Title: Human MCF7 breast cancer cells co-cultured with MDA-MB-231 cells in a Transwell versus MCF7 cultured alone

MCF7 cells, a luminal estrogen receptor-positive breast cancer line, were grown for 24 h in Transwell inserts above the more glycolytic, claudin-low MDA-MB-231 line. A 0.4 µm membrane separated the two lines, so they could exchange only secreted factors and extracellular vesicles, not cells. The comparison is with MCF7 cells cultured alone. Whole-cell lysates of the MCF7 cells were then analysed.

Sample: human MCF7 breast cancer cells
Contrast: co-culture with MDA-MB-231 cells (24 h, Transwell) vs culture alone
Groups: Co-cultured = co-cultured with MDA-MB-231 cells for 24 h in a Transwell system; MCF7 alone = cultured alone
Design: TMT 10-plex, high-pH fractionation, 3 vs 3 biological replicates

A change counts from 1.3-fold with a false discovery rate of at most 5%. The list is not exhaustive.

Of 8581 proteins tested, 54 were higher and 99 lower in “Co-cultured” than in “MCF7 alone”.

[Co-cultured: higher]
CYP1A1 (Cytochrome P450 1A1): 3.8-fold, 3/3 agree; CYP1B1 (Cytochrome P450 1B1): 2.8-fold, 3/3 agree; DHRS3 (Short-chain dehydrogenase/reductase 3): 2.2-fold, 3/3 agree; ALDH1A3 (Retinaldehyde dehydrogenase 3): 2-fold, 3/3 agree; ZNF536 (Zinc finger protein 536): 1.9-fold, 3/3 agree; GDF15 (Growth/differentiation factor 15): 1.8-fold, 3/3 agree; STRA6 (Receptor for retinol uptake STRA6): 1.8-fold, 3/3 agree; FAM174B (Membrane protein FAM174B): 1.6-fold, 3/3 agree; ELF3 (ETS-related transcription factor Elf-3): 1.6-fold, 3/3 agree; SLC7A5 (Large neutral amino acids transporter small subunit 1): 1.6-fold, 3/3 agree; TMEM45B (Transmembrane protein 45B): 1.6-fold, 3/3 agree.
ST3GAL1 (CMP-N-acetylneuraminate-beta-galactosamide-alpha-2,3-sialyltransferase 1): 1.6-fold, 3/3 agree; TMEM147 (BOS complex subunit TMEM147): 1.6-fold, 3/3 agree; TMPRSS2 (Transmembrane protease serine 2): 1.5-fold, 3/3 agree; ZNF678 (Zinc finger protein 678): 1.5-fold, 3/3 agree; HMGCR (3-hydroxy-3-methylglutaryl-coenzyme A reductase): 1.5-fold, 3/3 agree; EBP (3-beta-hydroxysteroid-Delta(8),Delta(7)-isomerase): 1.5-fold, 3/3 agree; CEBPD (CCAAT/enhancer-binding protein delta): 1.5-fold, 3/3 agree; AFAP1 (Actin filament-associated protein 1): 1.5-fold, 3/3 agree; CCN1 (CCN family member 1): 1.4-fold, 3/3 agree; ABCC3 (ATP-binding cassette sub-family C member 3): 1.4-fold, 3/3 agree; RUNX2 (Runt-related transcription factor 2): 1.4-fold, 3/3 agree.
SLC16A6 (Monocarboxylate transporter 7): 1.4-fold, 3/3 agree; ATP10A (Phospholipid-transporting ATPase VA): 1.4-fold, 3/3 agree; KDELR1 (ER lumen protein-retaining receptor): 1.4-fold, 3/3 agree; NMES1 (Normal mucosa of esophagus-specific gene 1 protein): 1.4-fold, 3/3 agree; SCD (Stearoyl-CoA desaturase): 1.4-fold, 3/3 agree; LOXL2 (Lysyl oxidase homolog 2): 1.4-fold, 3/3 agree; FXYD3 (FXYD domain-containing ion transport regulator 3): 1.4-fold, 3/3 agree; CLMN (Calmin): 1.4-fold, 3/3 agree; GPRC5A (Retinoic acid-induced protein 3): 1.4-fold, 3/3 agree; AFG1L (AFG1-like ATPase): 1.3-fold, 3/3 agree; VTCN1 (V-set domain-containing T-cell activation inhibitor 1): 1.3-fold, 3/3 agree.
RER1 (Protein RER1): 1.3-fold, 3/3 agree; ABCG2 (Broad substrate specificity ATP-binding cassette transporter ABCG2): 1.3-fold, 3/3 agree; MSMO1 (Methylsterol monooxygenase 1): 1.3-fold, 3/3 agree; LCN2 (Neutrophil gelatinase-associated lipocalin): 1.3-fold, 3/3 agree; CYBA (Cytochrome b-245 light chain): 1.3-fold, 3/3 agree; SLC6A6 (Sodium- and chloride-dependent taurine transporter): 1.3-fold, 3/3 agree; IFNGR1 (Interferon gamma receptor 1): 1.3-fold, 3/3 agree; SC5D (Lathosterol oxidase): 1.3-fold, 3/3 agree; HS6ST2 (Heparan-sulfate 6-O-sulfotransferase 2): 1.3-fold, 3/3 agree; B4GALT5 (Beta-1,4-galactosyltransferase 5): 1.3-fold, 3/3 agree; NOMO1 (Nodal modulator 1): 1.3-fold, 3/3 agree.
N4BP3 (NEDD4-binding protein 3): 1.3-fold, 3/3 agree; ICAM1 (Intercellular adhesion molecule 1): 1.3-fold, 3/3 agree; MAFG (Transcription factor MafG): 1.3-fold, 3/3 agree; SYT12 (Synaptotagmin-12): 1.3-fold, 3/3 agree; ZNF219 (Zinc finger protein 219): 1.3-fold, 3/3 agree; MARCHF6 (E3 ubiquitin-protein ligase MARCHF6): 1.3-fold, 3/3 agree; MAFK (Transcription factor MafK): 1.3-fold, 3/3 agree; SLC3A2 (Amino acid transporter heavy chain SLC3A2): 1.3-fold, 3/3 agree; TLR2 (Toll-like receptor 2): 1.3-fold, 3/3 agree; ETV3 (ETS translocation variant 3): 1.3-fold, 3/3 agree.

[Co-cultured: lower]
TMSB4X (Thymosin beta-4): 1.9-fold, 3/3 agree; ATOX1 (Copper transport protein ATOX1): 1.7-fold, 3/3 agree; IFIT1 (Antiviral innate immune response effector IFIT1): 1.7-fold, 3/3 agree; ISG15 (Ubiquitin-like protein ISG15): 1.6-fold, 3/3 agree; CSTB (Cystatin-B): 1.6-fold, 3/3 agree; S100A11 (Protein S100-A11): 1.6-fold, 3/3 agree; ACBD7 (Acyl-CoA-binding domain-containing protein 7): 1.6-fold, 3/3 agree; HERC6 (Probable E3 ubiquitin-protein ligase HERC6): 1.6-fold, 3/3 agree; PYCARD (Apoptosis-associated speck-like protein containing a CARD): 1.5-fold, 3/3 agree; DDT (D-dopachrome decarboxylase): 1.5-fold, 3/3 agree; PDCD4 (Programmed cell death protein 4): 1.5-fold, 3/3 agree; ADIRF (Adipogenesis regulatory factor): 1.5-fold, 3/3 agree; IRF9 (Interferon regulatory factor 9): 1.5-fold, 3/3 agree; ATXN7L3B (Ataxin-7-like protein 3B): 1.5-fold, 3/3 agree; MX1 (Interferon-induced GTP-binding protein Mx1): 1.5-fold, 3/3 agree; CDKN2B (Cyclin-dependent kinase 4 inhibitor B): 1.5-fold, 3/3 agree; PCDH10 (Protocadherin-10): 1.5-fold, 3/3 agree; SPTSSB (Serine palmitoyltransferase small subunit B): 1.5-fold, 3/3 agree.
PCP4 (Calmodulin regulator protein PCP4): 1.5-fold, 3/3 agree; IFIT3 (Interferon-induced protein with tetratricopeptide repeats 3): 1.5-fold, 3/3 agree; AAMDC (Mth938 domain-containing protein): 1.5-fold, 3/3 agree; IFI44 (Interferon-induced protein 44): 1.5-fold, 3/3 agree; CLIC3 (Chloride intracellular channel protein 3): 1.5-fold, 3/3 agree; GREB1 (Protein GREB1): 1.4-fold, 3/3 agree; ABCC11 (ATP-binding cassette sub-family C member 11): 1.4-fold, 3/3 agree; CA2 (Carbonic anhydrase 2): 1.4-fold, 3/3 agree; MTPN (Myotrophin): 1.4-fold, 3/3 agree; UBE2L6 (Ubiquitin/ISG15-conjugating enzyme E2 L6): 1.4-fold, 3/3 agree; RIGI (Antiviral innate immune response receptor RIG-I): 1.4-fold, 3/3 agree; TXN (Thioredoxin): 1.4-fold, 3/3 agree; DBI (Acyl-CoA-binding protein): 1.4-fold, 3/3 agree; SELENBP1 (Methanethiol oxidase): 1.4-fold, 3/3 agree; CMBL (Carboxymethylenebutenolidase homolog): 1.4-fold, 3/3 agree; OAS1 (2'-5'-oligoadenylate synthase 1): 1.4-fold, 3/3 agree; NPY1R (Neuropeptide Y receptor type 1): 1.4-fold, 3/3 agree; NRCAM (Neuronal cell adhesion molecule): 1.4-fold, 3/3 agree.
OAS2 (2'-5'-oligoadenylate synthase 2): 1.4-fold, 3/3 agree; LMX1B (LIM homeobox transcription factor 1-beta): 1.4-fold, 3/3 agree; NUTF2 (Nuclear transport factor 2): 1.4-fold, 3/3 agree; CRABP1 (Cellular retinoic acid-binding protein 1): 1.4-fold, 3/3 agree; GLO1 (Lactoylglutathione lyase): 1.4-fold, 3/3 agree; DNAJC12 (DnaJ homolog subfamily C member 12): 1.4-fold, 3/3 agree; SUMO3 (Small ubiquitin-related modifier 3): 1.4-fold, 3/3 agree; NHERF1 (Na(+)/H(+) exchange regulatory cofactor NHE-RF1): 1.4-fold, 3/3 agree; SUMO2 (Small ubiquitin-related modifier 2): 1.4-fold, 3/3 agree; MB (Myoglobin): 1.4-fold, 3/3 agree; PCBD1 (Pterin-4-alpha-carbinolamine dehydratase): 1.4-fold, 3/3 agree; SH3BGRL (Adapter SH3BGRL): 1.4-fold, 3/3 agree; UBQLN2 (Ubiquilin-2): 1.4-fold, 3/3 agree; TPD52 (Tumor protein D52): 1.4-fold, 3/3 agree; UBE2N (Ubiquitin-conjugating enzyme E2 N): 1.4-fold, 3/3 agree; PPP2R4 (Serine/threonine-protein phosphatase 2A activator): 1.4-fold, 3/3 agree; STAT1 (Signal transducer and activator of transcription 1-alpha/beta): 1.4-fold, 3/3 agree; ADI1 (Acireductone dioxygenase): 1.4-fold, 3/3 agree.
PGR (Progesterone receptor): 1.4-fold, 3/3 agree; NAB2 (NGFI-A-binding protein 2): 1.4-fold, 3/3 agree; OSTF1 (Osteoclast-stimulating factor 1): 1.4-fold, 3/3 agree; CRABP2 (Cellular retinoic acid-binding protein 2): 1.3-fold, 3/3 agree; STMN1 (Stathmin): 1.3-fold, 3/3 agree; DDAH1 (N(G),N(G)-dimethylarginine dimethylaminohydrolase 1): 1.3-fold, 3/3 agree; IFIH1 (Interferon-induced helicase C domain-containing protein 1): 1.3-fold, 3/3 agree; UBE2L3 (Ubiquitin-conjugating enzyme E2 L3): 1.3-fold, 3/3 agree; TPPP3 (Tubulin polymerization-promoting protein family member 3): 1.3-fold, 3/3 agree; PARP14 (Protein mono-ADP-ribosyltransferase PARP14): 1.3-fold, 3/3 agree; WBP2 (WW domain-binding protein 2): 1.3-fold, 3/3 agree; PTMA (Thymosin alpha-1): 1.3-fold, 3/3 agree; TNRC6C (Trinucleotide repeat-containing gene 6C protein): 1.3-fold, 3/3 agree; TPI1 (Triosephosphate isomerase): 1.3-fold, 3/3 agree; DEPTOR (DEP domain-containing mTOR-interacting protein): 1.3-fold, 3/3 agree; CRIP2 (Cysteine-rich protein 2): 1.3-fold, 3/3 agree; PRLR (Prolactin receptor): 1.3-fold, 3/3 agree; PARK7 (Parkinson disease protein 7): 1.3-fold, 3/3 agree.
PFDN5 (Prefoldin subunit 5): 1.3-fold, 3/3 agree; PRDX2 (Peroxiredoxin-2): 1.3-fold, 3/3 agree; PEBP1 (Phosphatidylethanolamine-binding protein 1): 1.3-fold, 3/3 agree; PFN1 (Profilin-1): 1.3-fold, 3/3 agree; ANXA5 (Annexin A5): 1.3-fold, 3/3 agree; PPP1R14B (Protein phosphatase 1 regulatory subunit 14B): 1.3-fold, 3/3 agree; C11orf54 (Ester hydrolase C11orf54): 1.3-fold, 3/3 agree; DDX60 (Probable ATP-dependent RNA helicase DDX60): 1.3-fold, 3/3 agree; AKR1A1 (Aldo-keto reductase family 1 member A1): 1.3-fold, 3/3 agree; NME1-NME2 (Nucleoside diphosphate kinase): 1.3-fold, 3/3 agree; ARMT1 (Damage-control phosphatase ARMT1): 1.3-fold, 3/3 agree; OAS3 (2'-5'-oligoadenylate synthase 3): 1.3-fold, 3/3 agree; RBBP9 (Serine hydrolase RBBP9): 1.3-fold, 3/3 agree; CFL1 (Cofilin-1): 1.3-fold, 3/3 agree; TAGLN2 (Transgelin-2): 1.3-fold, 3/3 agree; IRF7 (Interferon regulatory factor 7): 1.3-fold, 3/3 agree; PEA15 (Astrocytic phosphoprotein PEA-15): 1.3-fold, 3/3 agree; PTEN (Phosphatidylinositol 3,4,5-trisphosphate 3-phosphatase and dual-specificity protein phosphatase PTEN): 1.3-fold, 3/3 agree.
TBCA (Tubulin-specific chaperone A): 1.3-fold, 3/3 agree; SOD1 (Superoxide dismutase [Cu-Zn]): 1.3-fold, 3/3 agree; ZNF703 (Zinc finger protein 703): 1.3-fold, 3/3 agree; RRM2B (Ribonucleoside-diphosphate reductase subunit M2 B): 1.3-fold, 3/3 agree; LGALS1 (Galectin-1): 1.3-fold, 3/3 agree; MGP (Matrix Gla protein): 1.3-fold, 3/3 agree; GALT (Galactose-1-phosphate uridylyltransferase): 1.3-fold, 3/3 agree; PTMS (Parathymosin): 1.3-fold, 3/3 agree; UFM1 (Ubiquitin-fold modifier 1): 1.3-fold, 3/3 agree.

The aryl hydrocarbon receptor targets CYP1A1 and CYP1B1 rise the most, together with proteins of retinoid metabolism such as DHRS3, STRA6 and ALDH1A3. Interferon-stimulated proteins (IFIT1, IFIT3, ISG15, MX1, IFI44, OAS3) and the estrogen-responsive GREB1 are lower. Because the membrane passes soluble molecules as well as vesicles, these changes cannot be attributed to vesicles alone.